# BRI1, Protein BRASSINOSTEROID INSENSITIVE 1 in Arabidopsis thaliana

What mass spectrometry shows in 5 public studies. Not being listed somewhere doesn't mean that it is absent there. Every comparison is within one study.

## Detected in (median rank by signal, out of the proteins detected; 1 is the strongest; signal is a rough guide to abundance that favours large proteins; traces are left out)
* seedling — rank 2800 of 5800 (3 studies, 2200 to 4100)

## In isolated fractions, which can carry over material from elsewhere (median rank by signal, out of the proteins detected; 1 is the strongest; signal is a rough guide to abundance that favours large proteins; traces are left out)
* hypocotyl, cytosol — rank 400 of 2900 (1 study)

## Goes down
* 150 mM NaCl for 2 days vs untreated, in Col-0, in seedlings of Arabidopsis thaliana Col-0: 2.7× (n=3)